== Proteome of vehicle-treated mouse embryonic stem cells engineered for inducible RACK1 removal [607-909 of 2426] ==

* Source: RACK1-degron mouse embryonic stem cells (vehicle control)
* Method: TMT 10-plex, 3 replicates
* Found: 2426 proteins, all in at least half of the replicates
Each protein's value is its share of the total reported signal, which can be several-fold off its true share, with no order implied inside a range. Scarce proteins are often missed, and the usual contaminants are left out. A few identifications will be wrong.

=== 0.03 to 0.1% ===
symbol	name
Aaas	Aladin
Acadm	Medium-chain specific acyl-CoA dehydrogenase, mitochondrial
Actr3/Actr3b	Actin-related protein 3
Adprh	ADP-ribosylhydrolase ARH1
Afg2a/Katnal2	ATPase family gene 2 protein homolog A
Agps	Alkyldihydroxyacetonephosphate synthase, peroxisomal
Ak2	Adenylate kinase 2, mitochondrial
Ap1g1	AP-1 complex subunit gamma-1
Arcn1	Coatomer subunit delta
Arhgef2	Rho guanine nucleotide exchange factor 2
Atp1a1	Sodium/potassium-transporting ATPase subunit alpha-1
Atp5pd	ATP synthase peripheral stalk subunit d, mitochondrial
Bag6	Large proline-rich protein BAG6
Bzw2	eIF5-mimic protein 1
Calr	Calreticulin
Ccar1	Cell division cycle and apoptosis regulator protein 1
Cdc5l	Cell division cycle 5-like protein
Cherp	Calcium homeostasis endoplasmic reticulum protein
Cluh	Clustered mitochondria protein homolog
Cops3	COP9 signalosome complex subunit 3
Cops4	COP9 signalosome complex subunit 4
Ctdp1	RNA polymerase II subunit A C-terminal domain phosphatase
Ctnnd1	Catenin delta-1
Cul1	Cullin-1
Cycs/Cyct	Cytochrome c, somatic
Dcp1a	mRNA-decapping enzyme 1A
Ddx39b	Spliceosome RNA helicase Ddx39b
Ddx46	Probable ATP-dependent RNA helicase DDX46
Dhx36	ATP-dependent DNA/RNA helicase DHX36
Dld	Dihydrolipoyl dehydrogenase, mitochondrial
Dnajc7	DnaJ homolog subfamily C member 7
Eef1e1	Eukaryotic translation elongation factor 1 epsilon-1
Eif2b2	Translation initiation factor eIF2B subunit beta
Eif4a2	Eukaryotic initiation factor 4A-II
Eif4a3	Eukaryotic initiation factor 4A-III
Elac2	Zinc phosphodiesterase ELAC protein 2
Enoph1	Enolase-phosphatase E1
Erp44	Endoplasmic reticulum resident protein 44
Etf1	Eukaryotic peptide chain release factor subunit 1
Flnb	Filamin-B
Fubp3	Far upstream element (FUSE) binding protein 3
Fus	RNA-binding protein FUS
Fxr1	RNA-binding protein FXR1
Gemin5	Gem-associated protein 5
Gnl3	Guanine nucleotide-binding protein-like 3
Gps1	COP9 signalosome complex subunit 1
Hnrnpf	Heterogeneous nuclear ribonucleoprotein F
Hnrnpl	Heterogeneous nuclear ribonucleoprotein L
Hsd17b12	Very-long-chain 3-oxoacyl-CoA reductase
Hspa14	Heat shock 70 kDa protein 14
Idh3a	Isocitrate dehydrogenase [NAD] subunit alpha, mitochondrial
Ilf3/Strbp	Interleukin enhancer-binding factor 3
Ints3	Integrator complex subunit 3
Ipo11	Importin-11
Itpk1	Inositol-tetrakisphosphate 1-kinase
Kif2c	Kinesin-like protein KIF2C
Kif5b/Kif5c/Kif5a	Kinesin-1 heavy chain
Kntc1	Kinetochore-associated protein 1
Lamtor1	Ragulator complex protein LAMTOR1
Luc7l	Putative RNA-binding protein Luc7-like 1
Mrpl21	Large ribosomal subunit protein bL21m
Mrps31	Small ribosomal subunit protein mS31
Myo1c	Unconventional myosin-Ic
Ndufa9	NADH dehydrogenase [ubiquinone] 1 alpha subcomplex subunit 9, mitochondrial
Nfatc2ip	NFATC2-interacting protein
Nln	Neurolysin, mitochondrial
Noc3l	Nucleolar complex protein 3 homolog
Nudt21	Cleavage and polyadenylation specificity factor subunit 5
Nup188	Nucleoporin NUP188
Pcmt1	Protein-L-isoaspartate(D-aspartate) O-methyltransferase
Pdhb	Pyruvate dehydrogenase E1 component subunit beta, mitochondrial
Pes1	Pescadillo homolog
Pir	Pirin
Pitrm1	Presequence protease, mitochondrial
Plrg1	Pleiotropic regulator 1
Ppa2	Inorganic pyrophosphatase 2, mitochondrial
Ppat	Amidophosphoribosyltransferase
Ppme1	Protein phosphatase methylesterase 1
Ppp1r7	Protein phosphatase 1 regulatory subunit 7
Prep	Prolyl endopeptidase
Prmt5	Protein arginine N-methyltransferase 5
Prpf38a	Pre-mRNA-splicing factor 38A
Prune1	Exopolyphosphatase PRUNE1
Psmb6	Proteasome subunit beta type-6
Psmb7	Proteasome subunit beta type-7
Psmd4	26S proteasome non-ATPase regulatory subunit 4
Psmd5	26S proteasome non-ATPase regulatory subunit 5
Psme2	Proteasome activator complex subunit 2
Psmg3	Proteasome assembly chaperone 3
Rap1b/Rap1a	Ras-related protein Rap-1b
Rbm3	RNA-binding protein 3
Rpe	Ribulose-phosphate 3-epimerase
Rpl22	Large ribosomal subunit protein eL22
Rpl26	Large ribosomal subunit protein uL24
Rpl27a	Large ribosomal subunit protein uL15
Rpl31	Large ribosomal subunit protein eL31
Rpl36	Large ribosomal subunit protein eL36
Rps23	Small ribosomal subunit protein uS12
Rps28	Small ribosomal subunit protein eS28
Rps6ka1/Rps6ka2/Rps6ka6	Ribosomal protein S6 kinase alpha-1
Rrp12	RRP12-like protein
Sar1a	Small COPII coat GTPase SAR1A
Sec22b	Vesicle-trafficking protein SEC22b
Serpinh1	Serpin H1
Shmt1	Serine hydroxymethyltransferase, cytosolic
Slc25a13	Electrogenic aspartate/glutamate antiporter SLC25A13, mitochondrial
Slc3a2	Amino acid transporter heavy chain SLC3A2
Smarcd1/Smarcd3	SWI/SNF-related matrix-associated actin-dependent regulator of chromatin subfamily D member 1
Snrpb/Snrpn	Small nuclear ribonucleoprotein-associated protein B
Snx6	Sorting nexin-6
Sod1	Superoxide dismutase [Cu-Zn]
Srm	Spermidine synthase
Strap	Serine-threonine kinase receptor-associated protein
Supt6h	Transcription elongation factor SPT6
Thrap3	Thyroid hormone receptor-associated protein 3
Tjp1	Tight junction protein 1
Tnpo3	Transportin-3
Trnt1	CCA tRNA nucleotidyltransferase 1, mitochondrial
Tsr1	Pre-rRNA-processing protein TSR1 homolog
U2surp	U2 snRNP-associated SURP motif-containing protein
Uqcrc2	Cytochrome b-c1 complex subunit 2, mitochondrial
Utp4	U3 small nucleolar RNA-associated protein 4 homolog
Vac14	Protein VAC14 homolog
Vps25	Vacuolar protein-sorting-associated protein 25
Wdr36	WD repeat domain 36
Xpot	Exportin-T
Xrcc5	X-ray repair cross-complementing protein 5
Yars2	Tyrosine--tRNA ligase, mitochondrial
Zpr1	Zinc finger protein ZPR1

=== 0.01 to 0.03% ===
gene	protein
2700097O09Rik	RIKEN cDNA 2700097O09 gene
Acin1	Apoptotic chromatin condensation inducer in the nucleus
Aco1	Cytoplasmic aconitate hydratase
Actl6a	Actin-like protein 6A
Actr2	Actin-related protein 2
Afdn	Afadin
Aimp1	Aminoacyl tRNA synthase complex-interacting multifunctional protein 1
Akr1b1	Aldo-keto reductase family 1 member B1
Anapc4	Anaphase-promoting complex subunit 4
Ap1b1	AP-1 complex subunit beta-1
Ap2a1	AP-2 complex subunit alpha-1
Ap2m1	AP-2 complex subunit mu
Apex1	DNA repair nuclease/redox regulator APEX1
Aprt	Adenine phosphoribosyltransferase
Arhgdia	Rho GDP-dissociation inhibitor 1
Arid1a	AT-rich interactive domain-containing protein 1A
Armc6	Armadillo repeat-containing protein 6
Asl	Argininosuccinate lyase
Atl2	Atlastin-2
Atp5pb	ATP synthase peripheral stalk subunit b, mitochondrial
Atp6v1h	V-type proton ATPase subunit H
Bola1	BolA-like protein 1
Bysl	Bystin
Cab39	Calcium-binding protein 39
Carnmt1	Carnosine N-methyltransferase
Castor1	Cytosolic arginine sensor for mTORC1 subunit 1
Cat	Catalase
Cdc73	Parafibromin
Cdk1	Cyclin-dependent kinase 1
Cdk2	Cyclin-dependent kinase 2
Cdk6	Cyclin-dependent kinase 6
Cdv3	Protein CDV3
Cebpz	CCAAT/enhancer-binding protein zeta
Chtf8	Chromosome transmission fidelity protein 8 homolog
Cks2	Cyclin-dependent kinases regulatory subunit 2
Clta	Clathrin light chain A
Colgalt1	Procollagen galactosyltransferase 1
Copg1	Coatomer subunit gamma-1
Copg2	Coatomer subunit gamma-2
Cops2	COP9 signalosome complex subunit 2
Ctnnbl1	Beta-catenin-like protein 1
Ddost	Dolichyl-diphosphooligosaccharide--protein glycosyltransferase 48 kDa subunit
Ddx19a	ATP-dependent RNA helicase DDX19A
Ddx24	ATP-dependent RNA helicase DDX24
Ddx42	ATP-dependent RNA helicase DDX42
Dhx30	ATP-dependent RNA helicase DHX30
Drg2	Developmentally-regulated GTP-binding protein 2
Dynll1	Dynein light chain 1, cytoplasmic
Ect2	Protein ECT2
Eefsec	Selenocysteine-specific elongation factor
Eif2a	Eukaryotic translation initiation factor 2A
Elp1	Elongator complex protein 1
Ero1a	ERO1-like protein alpha
Esf1	ESF1 homolog
Fam114a2	Protein FAM114A2
Fau	Ubiquitin-like FUBI-ribosomal protein eS30 fusion protein
Fblim1	Filamin-binding LIM protein 1
Fermt2	Fermitin family homolog 2
Gbf1	Golgi-specific brefeldin A-resistance guanine nucleotide exchange factor 1
Gcat	2-amino-3-ketobutyrate coenzyme A ligase, mitochondrial
Gdi1	Rab GDP dissociation inhibitor alpha
Gga2	ADP-ribosylation factor-binding protein GGA2
Gna11	Guanine nucleotide-binding protein subunit alpha-11
Gnpda1/Gnpda2	Glucosamine-6-phosphate deaminase 1
Gstm1/Gstm7/Gstm4	Glutathione S-transferase Mu 1
Gtpbp1	GTP-binding protein 1
H2ax	Histone H2AX
Hadh	Hydroxyacyl-coenzyme A dehydrogenase, mitochondrial
Hadhb	Trifunctional enzyme subunit beta, mitochondrial
Heatr3	HEAT repeat-containing protein 3
Hsd17b4	Peroxisomal multifunctional enzyme type 2
Idh3b	Isocitrate dehydrogenase
Idi1	Isopentenyl-diphosphate Delta-isomerase 1
Ilf2	Interleukin enhancer-binding factor 2
Impa2	Inositol monophosphatase 2
Ints7	Integrator complex subunit 7
Itpa	Inosine triphosphate pyrophosphatase
Kif11	Kinesin-like protein KIF11
Lactb2	Endoribonuclease LACTB2
Lamc1	Laminin subunit gamma-1
Llgl2	LLGL scribble cell polarity complex component 2
Lrrc40	Leucine-rich repeat-containing protein 40
Lsm2	U6 snRNA-associated Sm-like protein LSm2
Lta4h	Leukotriene A-4 hydrolase
Ly75	Lymphocyte antigen 75
Magohb/Magoh	Protein mago nashi homolog 2
Manf	Mesencephalic astrocyte-derived neurotrophic factor
Mapk1/Mapk6/Mapk4	Mitogen-activated protein kinase 1
Me2	NAD-dependent malic enzyme, mitochondrial
Mms19	MMS19 nucleotide excision repair protein homolog
Mrpl10	Large ribosomal subunit protein uL10m
Msn	Moesin
Msto1	Protein misato homolog 1
Mtrex	Exosome RNA helicase MTR4
Myl6	Myosin light polypeptide 6
Naa35	N-alpha-acetyltransferase 35, NatC auxiliary subunit
Nat10	RNA cytidine acetyltransferase
Ndufs2	NADH dehydrogenase [ubiquinone] iron-sulfur protein 2, mitochondrial
Nherf1	Na(+)/H(+) exchange regulatory cofactor NHE-RF1
Noc4l	Nucleolar complex protein 4 homolog
Nop56	Nucleolar protein 56
Nsf	Vesicle-fusing ATPase
Nsfl1c	NSFL1 cofactor p47
Nudcd1	NudC domain-containing protein 1
Nup155	Nuclear pore complex protein Nup155
Nup58	Nucleoporin p58/p45
Nutf2	Nuclear transport factor 2
Oat	Ornithine aminotransferase, mitochondrial
P4ha1	Prolyl 4-hydroxylase subunit alpha-1
Pafah1b2	Platelet-activating factor acetylhydrolase IB subunit alpha2
Pak1ip1	p21-activated protein kinase-interacting protein 1
Pald1	Paladin
Pcyox1l	Prenylcysteine oxidase 1-like
Plod2	Procollagen-lysine,2-oxoglutarate 5-dioxygenase 2
Plod3	Multifunctional procollagen lysine hydroxylase and glycosyltransferase LH3
Ppan	Suppressor of SWI4 1 homolog
Prpf31	U4/U6 small nuclear ribonucleoprotein Prp31
Prpf40a/Prpf40b	Pre-mRNA-processing factor 40 homolog A
Prpsap1	Phosphoribosyl pyrophosphate synthase-associated protein 1
Psme1	Proteasome activator complex subunit 1
Psme4	Proteasome activator complex subunit 4
Puf60	Poly(U)-binding-splicing factor PUF60
Pus7	Pseudouridylate synthase 7 homolog
Qtrt2	Queuine tRNA-ribosyltransferase accessory subunit 2
Ranbp1	Ran-specific GTPase-activating protein
Rbm14	RNA-binding protein 14
Rbm17	Splicing factor 45
Rfc3	Replication factor C subunit 3
Rfc5	Replication factor C subunit 5
Rimoc1	RAB7A-interacting MON1-CCZ1 complex subunit 1
Riox2	Ribosomal oxygenase 2
Rpf2	Ribosome production factor 2 homolog
Rpl30	Large ribosomal subunit protein eL30
Rpl35a	Large ribosomal subunit protein eL33
Rpp30	Ribonuclease P protein subunit p30
Rps26	Small ribosomal subunit protein eS26
Rps27a/Ubc/Ubb/…	Ubiquitin-ribosomal protein eS31 fusion protein
Rpusd2	Pseudouridylate synthase RPUSD2
Rrp1	Ribosomal RNA processing protein 1 homolog A
Rrp1b	Ribosomal RNA processing protein 1 homolog B
Rttn	Rotatin
Sbds	Ribosome maturation protein SBDS
Sdhb	Succinate dehydrogenase [ubiquinone] iron-sulfur subunit, mitochondrial
Sec31a	Protein transport protein Sec31A
Seh1l	Nucleoporin SEH1
Septin7/Septin10/Septin14	Septin-7
Smarcad1	SWI/SNF-related matrix-associated actin-dependent regulator of chromatin subfamily A containing DEAD/H box 1
Sod2	Superoxide dismutase [Mn], mitochondrial
Srp54	Signal recognition particle subunit SRP54
Stmn1/Stmn4	Stathmin
Sucla2	Succinate--CoA ligase [ADP-forming] subunit beta, mitochondrial
Suclg1	Succinate--CoA ligase [ADP/GDP-forming] subunit alpha, mitochondrial
Sumo3	Small ubiquitin-related modifier 3
Taf15	TAF15 RNA polymerase II, TATA box binding protein (TBP)-associated factor
Tbl2	Transducin beta-like protein 2
Tbrg4	FAST kinase domain-containing protein 4
Tcea1	Transcription elongation factor A protein 1
Timm44	Mitochondrial import inner membrane translocase subunit TIM44
Tomm34	Mitochondrial import receptor subunit TOM34
Tomm40	Mitochondrial import receptor subunit TOM40 homolog
Trim24	Transcription intermediary factor 1-alpha
Trim33	E3 ubiquitin-protein ligase TRIM33
Tuba4a	Tubulin alpha-4A chain
Tubb6	Tubulin beta-6 chain
Ubap2	Ubiquitin-associated protein 2
Ube2k	Ubiquitin-conjugating enzyme E2 K
Ubr4	E3 ubiquitin-protein ligase UBR4
Ugdh	UDP-glucose 6-dehydrogenase
Usp10	Ubiquitin carboxyl-terminal hydrolase 10
Usp4	Ubiquitin carboxyl-terminal hydrolase 4
Utp25	U3 small nucleolar RNA-associated protein 25 homolog
Xrn2	5'-3' exoribonuclease 2
Ybx1/Ybx2	Y-box-binding protein 1
Znf622	Cytoplasmic 60S subunit biogenesis factor ZNF622